== Farnesyl-azide metabolic labeling and affinity capture in human NCI-H727 lung carcinoid cells ==

NCI-H727 is a human lung cancer line of neuroendocrine (carcinoid) character. These cells were given an azide-tagged farnesyl alcohol after lovastatin had depleted their own farnesyl pyrophosphate, so that prenyltransferases incorporate the tag into their substrate proteins. Tagged proteins were biotinylated by click chemistry, captured on avidin beads and compared with pull-downs from cells not exposed to the probe.

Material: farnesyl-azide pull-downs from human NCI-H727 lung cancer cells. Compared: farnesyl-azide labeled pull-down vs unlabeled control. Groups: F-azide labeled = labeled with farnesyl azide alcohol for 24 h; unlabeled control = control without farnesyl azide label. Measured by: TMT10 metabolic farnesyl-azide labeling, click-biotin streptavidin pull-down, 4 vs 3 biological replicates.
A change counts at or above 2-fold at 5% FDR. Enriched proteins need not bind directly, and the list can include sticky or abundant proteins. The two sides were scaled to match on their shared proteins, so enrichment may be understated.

Of 2168 proteins compared, 15 were enriched.

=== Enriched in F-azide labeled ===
Protein tyrosine phosphatase type IVA 2 (PTP4A2): 3.9-fold; Protein tyrosine phosphatase type IVA 1 (PTP4A1): 3.4-fold; Ras-related protein Rap-2a (RAP2A): 2.9-fold; GTP-binding protein Rheb (RHEB): 2.6-fold; Transforming protein RhoA (RHOA): 2.6-fold; Cell division control protein 42 homolog (CDC42): 2.4-fold; Synaptobrevin homolog YKT6 (YKT6): 2.4-fold; Lamin-B1 (LMNB1): 2.3-fold; Ras-related protein Rab-10 (RAB10): 2.2-fold; DnaJ homolog subfamily A member 2 (DNAJA2): 2.2-fold; Zinc finger CCCH-type antiviral protein 1 (ZC3HAV1): 2.1-fold; GTPase KRas (KRAS): 2.1-fold; Nucleosome assembly protein 1-like 1 (NAP1L1): 2-fold; DnaJ homolog subfamily A member 1 (DNAJA1): 2-fold; Lamin-B2 (LMNB2): 2-fold.

The enriched set reads like a catalogue of prenylated proteins. It includes the PRL phosphatases PTP4A1 and PTP4A2, the Ras-family GTPases KRAS, RHEB and RAP2A, nuclear lamins B1 and B2, the SNARE YKT6, and the DNAJA1 and DNAJA2 chaperones. RHOA, CDC42 and RAB10 are chiefly geranylgeranylated, which reflects the probe's use by other prenyltransferases as well as farnesyltransferase.